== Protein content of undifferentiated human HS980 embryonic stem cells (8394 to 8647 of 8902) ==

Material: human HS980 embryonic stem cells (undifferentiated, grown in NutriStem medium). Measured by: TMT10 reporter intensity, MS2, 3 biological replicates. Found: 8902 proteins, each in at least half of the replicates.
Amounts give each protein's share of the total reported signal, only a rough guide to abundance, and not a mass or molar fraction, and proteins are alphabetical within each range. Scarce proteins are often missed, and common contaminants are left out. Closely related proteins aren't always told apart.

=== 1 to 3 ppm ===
ABCC3 – ATP-binding cassette sub-family C member 3
ABHD17C – Alpha/beta hydrolase domain-containing protein 17C
ABI3BP – Target of Nesh-SH3
ACP6 – Lysophosphatidic acid phosphatase type 6
ADAMTS4 – A disintegrin and metalloproteinase with thrombospondin motifs 4
ADGRG6 – Adhesion G-protein coupled receptor G6
ADPRH – ADP-ribosylhydrolase ARH1
AGPAT2 – 1-acyl-sn-glycerol-3-phosphate acyltransferase beta
ALPK2 – Alpha-protein kinase 2
APLF – Aprataxin and PNK-like factor
AR – Androgen receptor
ARHGAP19 – Rho GTPase-activating protein 19
ARHGAP27 – Rho GTPase-activating protein 27
ARL6IP6 – ADP-ribosylation factor-like protein 6-interacting protein 6
ARMC5 – Armadillo repeat-containing protein 5
ATP7B – Copper-transporting ATPase 2
AZI2 – 5-azacytidine-induced protein 2
B3GALT6 – Beta-1,3-galactosyltransferase 6
BARGIN – Bargin
BDP1 – Transcription factor TFIIIB component B'' homolog
BMAL1 – Basic helix-loop-helix ARNT-like protein 1
BMPR2 – Bone morphogenetic protein receptor type-2
BTBD1 – BTB/POZ domain-containing protein 1
CADPS2 – Calcium-dependent secretion activator 2
CASD1 – N-acetylneuraminate (7)9-O-acetyltransferase
CBY1 – Protein chibby homolog 1
CC2D2A – Coiled-coil and C2 domain-containing protein 2A
CCDC180 – Coiled-coil domain-containing protein 180
CCDC61 – Centrosomal protein CCDC61
CDC25A – M-phase inducer phosphatase 1
CDH4 – Cadherin-4
CDKN2A – Cyclin-dependent kinase inhibitor 2A
CENPT – Centromere protein T
CEP162 – Centrosomal protein of 162 kDa
CEP20 – Centrosomal protein 20
CERS1 – Ceramide synthase 1
CHCHD7 – Coiled-coil-helix-coiled-coil-helix domain-containing protein 7
CHMP4C – Charged multivesicular body protein 4c
CHST4 – Carbohydrate sulfotransferase 4
CLK1 – Dual specificity protein kinase CLK1
CLN6 – Ceroid-lipofuscinosis neuronal protein 6
CNOT6 – CCR4-NOT transcription complex subunit 6
CNRIP1 – CB1 cannabinoid receptor-interacting protein 1
COL8A1 – Collagen alpha-1(VIII) chain
CPTP – Ceramide-1-phosphate transfer protein
CRAMP1 – Protein cramped-like
CRB2 – Protein crumbs homolog 2
CREB3L4 – Cyclic AMP-responsive element-binding protein 3-like protein 4
CTDSP1 – Carboxy-terminal domain RNA polymerase II polypeptide A small phosphatase 1
CTSK – Cathepsin K
CUEDC1 – CUE domain-containing protein 1
CYTH1 – Cytohesin-1
DAB1 – Disabled homolog 1
DCHS1 – Protocadherin-16
DGKD – Diacylglycerol kinase delta
DIRAS1 – GTP-binding protein Di-Ras1
DIXDC1 – Dixin
DPH3 – Diphthamide biosynthesis protein 3
DPY19L3 – Protein C-mannosyl-transferase DPY19L3
DTNB – Dystrobrevin beta
DTX3 – Probable E3 ubiquitin-protein ligase DTX3
DUS4L – tRNA-dihydrouridine(20a/20b) synthase [NAD(P)+]-like
DUSP1 – Dual specificity protein phosphatase 1
DUSP14 – Dual specificity protein phosphatase 14
DUSP16 – Dual specificity protein phosphatase 16
E2F3 – Transcription factor E2F3
EBAG9 – Receptor-binding cancer antigen expressed on SiSo cells
EDARADD – Ectodysplasin-A receptor-associated adapter protein
EEIG2 – EEIG family member 2
EFS – Embryonal Fyn-associated substrate
EIF4E3 – Eukaryotic translation initiation factor 4E type 3
EPHA7 – Ephrin type-A receptor 7
F10 – Coagulation factor X
FAAH – Fatty-acid amide hydrolase 1
FAM98C – Protein FAM98C
FBLN5 – Fibulin-5
FBXO4 – F-box only protein 4
FBXW9 – F-box/WD repeat-containing protein 9
FEM1A – Protein fem-1 homolog A
FEZ1 – Fasciculation and elongation protein zeta-1
FGD5 – FYVE, RhoGEF and PH domain-containing protein 5
FOSL2 – Fos-related antigen 2
FRAT2 – GSK-3-binding protein FRAT2
GAS2L1 – GAS2-like protein 1
GAS2L3 – GAS2-like protein 3
GATA6 – Transcription factor GATA-6
GBA2 – Non-lysosomal glucosylceramidase
GCAT – 2-amino-3-ketobutyrate coenzyme A ligase, mitochondrial
GGNBP2 – Gametogenetin-binding protein 2
GLRX – Glutaredoxin-1
GNAI1 – Guanine nucleotide-binding protein G(i) subunit alpha-1
HERPUD2 – Homocysteine-responsive endoplasmic reticulum-resident ubiquitin-like domain member 2 protein
HSCB – Iron-sulfur cluster co-chaperone protein HscB
HSD17B1 – 17-beta-hydroxysteroid dehydrogenase type 1
IDS – Iduronate 2-sulfatase
IFT46 – Intraflagellar transport protein 46 homolog
IGLON5 – IgLON family member 5
INS/INS-IGF2 – Insulin
ITPRIPL2 – Inositol 1,4,5-trisphosphate receptor-interacting protein-like 2
IVL – Involucrin
JMJD7 – Bifunctional peptidase and (3S)-lysyl hydroxylase JMJD7
JUNB – Transcription factor JunB
KATNIP – Katanin-interacting protein
KCT2 – Keratinocyte-associated transmembrane protein 2
KDM5A – Lysine-specific demethylase 5A
KIAA1549 – UPF0606 protein KIAA1549
KLHDC3 – Kelch domain-containing protein 3
KLKB1 – Plasma kallikrein
KMT2E – Inactive histone-lysine N-methyltransferase 2E
KMT5C – Histone-lysine N-methyltransferase KMT5C
LCOR – Ligand-dependent corepressor
LIN52 – Protein lin-52 homolog
LIX1L – LIX1-like protein
LMBRD2 – G-protein coupled receptor-associated protein LMBRD2
LRRC49 – Leucine-rich repeat-containing protein 49
LYSMD2 – LysM and putative peptidoglycan-binding domain-containing protein 2
MAD2L1BP – MAD2L1-binding protein
MAN2A2 – Alpha-mannosidase 2x
MAPK6 – Mitogen-activated protein kinase 6
MARK4 – MAP/microtubule affinity-regulating kinase 4
MBD2 – Methyl-CpG-binding domain protein 2
MBLAC1 – Metallo-beta-lactamase domain-containing protein 1
MCM10 – Protein MCM10 homolog
MCOLN1 – Mucolipin-1
MFSD12 – Major facilitator superfamily domain-containing protein 12
MIB2 – E3 ubiquitin-protein ligase MIB2
MKNK2 – MAP kinase-interacting serine/threonine-protein kinase 2
MON1A – Vacuolar fusion protein MON1 homolog A
MPV17L2 – Mpv17-like protein 2
MSANTD3 – Myb/SANT-like DNA-binding domain-containing protein 3
MSANTD4 – Myb/SANT-like DNA-binding domain-containing protein 4
MSL2 – E3 ubiquitin-protein ligase MSL2
MTBP – Mdm2-binding protein
MTERF1 – Transcription termination factor 1, mitochondrial
MTRF1 – Peptide chain release factor 1, mitochondrial
NAT9 – Alpha/beta-tubulin-N-acetyltransferase 9
NDUFAF5 – Arginine-hydroxylase NDUFAF5, mitochondrial
NFIX – Nuclear factor 1 X-type
NOMO1 – BOS complex subunit NOMO1
NRG1 – Pro-neuregulin-1, membrane-bound isoform
OGFRL1 – Opioid growth factor receptor-like protein 1
ORMDL3 – ORM1-like protein 3
OSBPL6 – Oxysterol-binding protein-related protein 6
PAK3 – Serine/threonine-protein kinase PAK 3
PAMR1 – Inactive serine protease PAMR1
PANX1 – Pannexin-1
PCGF1 – Polycomb group RING finger protein 1
PCYOX1L – Prenylcysteine oxidase 1-like
PDE6B – Rod cGMP-specific 3',5'-cyclic phosphodiesterase subunit beta
PDSS1 – All trans-polyprenyl-diphosphate synthase PDSS1
PEX12 – Peroxisome assembly protein 12
PEX7 – Peroxisomal targeting signal 2 receptor
PHAF1 – Phagosome assembly factor 1
PHTF2 – Protein PHTF2
PHYHD1 – Phytanoyl-CoA dioxygenase domain-containing protein 1
PKNOX1 – Homeobox protein PKNOX1
PKNOX2 – Homeobox protein PKNOX2
PLAAT3 – Phospholipase A and acyltransferase 3
PMEL – Melanocyte protein PMEL
POTEI – POTE ankyrin domain family member I
PPIP5K1 – Inositol hexakisphosphate and diphosphoinositol-pentakisphosphate kinase 1
PPM1D – Protein phosphatase 1D
PPT2 – Lysosomal thioesterase PPT2
PRDM15 – PR domain zinc finger protein 15
PROSER3 – Proline and serine rich 3
PTCD2 – Pentatricopeptide repeat-containing protein 2, mitochondrial
PTPN18 – Tyrosine-protein phosphatase non-receptor type 18
PTPRD – Receptor-type tyrosine-protein phosphatase delta
RDH10 – Retinol dehydrogenase 10
RFX2 – DNA-binding protein RFX2
RMDN2 – Regulator of microtubule dynamics protein 2
RNFT1 – E3 ubiquitin-protein ligase RNFT1
SAMD11 – Sterile alpha motif domain-containing protein 11
SAP30L – Histone deacetylase complex subunit SAP30L
SCAPER – S phase cyclin A-associated protein in the endoplasmic reticulum
SCNN1A – Epithelial sodium channel subunit alpha
SDHAF4 – Succinate dehydrogenase assembly factor 4, mitochondrial
SELENOM – Selenoprotein M
SEMA4A – Semaphorin-4A
SGCE – Epsilon-sarcoglycan
SHB – SH2 domain-containing adapter protein B
SHISA2 – Protein shisa-2 homolog
SIK2 – Serine/threonine-protein kinase SIK2
SLC22A17 – Solute carrier family 22 member 17
SLC23A2 – Solute carrier family 23 member 2
SLC39A11 – Zinc transporter ZIP11
SLC49A4 – Solute carrier family 49 member 4
SLC5A3 – Sodium/myo-inositol cotransporter
SMAD1 – Mothers against decapentaplegic homolog 1
SMIM1 – Small integral membrane protein 1
SNCAIP – Synphilin-1
SNX25 – Sorting nexin-25
SPATA18 – Mitochondria-eating protein
SPHK1 – Sphingosine kinase 1
SPIN3 – Spindlin-3
SPON1 – Spondin-1
SPRY2 – Protein sprouty homolog 2
ST3GAL1 – CMP-N-acetylneuraminate-beta-galactosamide-alpha-2,3-sialyltransferase 1
STING1 – Stimulator of interferon genes protein
STK17B – Serine/threonine-protein kinase 17B
STRADB – STE20-related kinase adapter protein beta
STYX – Serine/threonine/tyrosine-interacting protein
SUGCT – Succinyl-CoA:glutarate CoA-transferase
SULT1A1 – Sulfotransferase 1A1
SUSD2 – Sushi domain-containing protein 2
SYN2 – Synapsin-2
TAPT1 – Transmembrane anterior posterior transformation protein 1 homolog
TATDN2 – 3'-5' RNA nuclease TATDN2
TBC1D14 – TBC1 domain family member 14
TBC1D16 – TBC1 domain family member 16
TBKBP1 – TANK-binding kinase 1-binding protein 1
TEK – Angiopoietin-1 receptor
TET3 – Methylcytosine dioxygenase TET3
TFEB – Transcription factor EB
THEM4 – Acyl-coenzyme A thioesterase THEM4
TIGD2 – Tigger transposable element-derived protein 2
TM2D3 – TM2 domain-containing protein 3
TMEM132E – Transmembrane protein 132E
TMEM135 – Transmembrane protein 135
TMEM164 – Transmembrane protein 164
TP53 – Cellular tumor antigen p53
TPST2 – Protein-tyrosine sulfotransferase 2
TRIM37 – E3 ubiquitin-protein ligase TRIM37
TRIM41 – E3 ubiquitin-protein ligase TRIM41
TRIM62 – E3 ubiquitin-protein ligase TRIM62
TRMT12 – tRNA wybutosine-synthesizing protein 2 homolog
TRNP1 – TMF-regulated nuclear protein 1
TRPM4 – Transient receptor potential cation channel subfamily M member 4
TTC31 – Tetratricopeptide repeat protein 31
TUB – Tubby protein homolog
TYK2 – Non-receptor tyrosine-protein kinase TYK2
TYMP – Thymidine phosphorylase
UBA7 – Ubiquitin-like modifier-activating enzyme 7
UBE2E2 – Ubiquitin-conjugating enzyme E2 E2
UBOX5 – RING finger protein 37
UNC5B – Netrin receptor UNC5B
UNC5C – Netrin receptor UNC5C
URM1 – Ubiquitin-related modifier 1
WNT5B – Protein Wnt-5b
WRAP73 – WD repeat-containing protein WRAP73
ZBTB17 – Zinc finger and BTB domain-containing protein 17
ZCCHC2 – Zinc finger CCHC domain-containing protein 2
ZFX/ZFY – Zinc finger X-chromosomal protein
ZHX1-C8orf76/C8orf76 – Zinc fingers and homeoboxes protein 1, isoform 2
ZMAT4 – Zinc finger matrin-type protein 4
ZNF205 – Transcriptional repressor RHIT
ZNF324 – Zinc finger protein 324A
ZNF414 – Zinc finger protein 414
ZNF503 – Zinc finger protein 503
ZNF513 – Zinc finger protein 513
ZNF518B – Zinc finger protein 518B
ZNF7 – Zinc finger protein 7
ZNF783 – Zinc finger protein 783
ZZZ3 – ZZ-type zinc finger-containing protein 3